**Arabidopsis thaliana Proliferating cell nuclear antigen 2 (PCNA2) [Q9ZW35]**

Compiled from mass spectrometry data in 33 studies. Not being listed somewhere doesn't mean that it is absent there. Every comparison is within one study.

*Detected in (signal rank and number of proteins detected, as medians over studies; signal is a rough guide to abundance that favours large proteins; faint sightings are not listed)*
  mature pollen	#360 of 3700 (1 study)
  dry seed	#480 of 2800 (1 study)
  seedling	#1300 of 5000 (11 studies, middle half 890 to 2000)
  leaf epidermis (Arabidopsis thaliana with Fusarium graminearum)	#1100 of 3600 (1 study)
  seed	#1700 of 7800 (1 study)
  root	#1700 of 5500 (6 studies, 310 to 3800)
  leaf	#1300 of 3200 (4 studies, 1200 to 2000)
  leaf epidermis	#1800 of 3700 (1 study)
  shoot	#2200 of 5200 (4 studies, 850 to 3800)
  cell suspension culture	#2400 of 4800 (1 study)
  whole plant	#2400 of 4600 (4 studies, 1200 to 4900)

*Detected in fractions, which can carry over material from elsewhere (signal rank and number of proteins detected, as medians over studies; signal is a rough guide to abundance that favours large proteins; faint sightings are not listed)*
  hypocotyl, cytosol	#310 of 2900 (1 study)

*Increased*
  Arabidopsis thaliana Col-0 plants | carbon starvation vs control with carbon | 1.7-fold (n=4)
  Arabidopsis thaliana plants | nitrogen starvation vs control with nitrogen, in atg7 knockout | 1.7-fold (n=4)

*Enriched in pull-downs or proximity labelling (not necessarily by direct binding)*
  RFP-Trap pull-downs from buds of Arabidopsis thaliana | PCNA1-TagRFP pull-down vs Col-0 control pull-down | quantified only in PCNA1-TagRFP (n=2)

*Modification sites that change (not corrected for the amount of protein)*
  K164 ubiquitination (K-ε-GG) (Q9ZW35): 10-day-old Arabidopsis thaliana seedlings | dexamethasone (10 µM, 6 h, VND7 induction) vs mock, in VND7-VP16-GR line | 2-fold lower (n=4)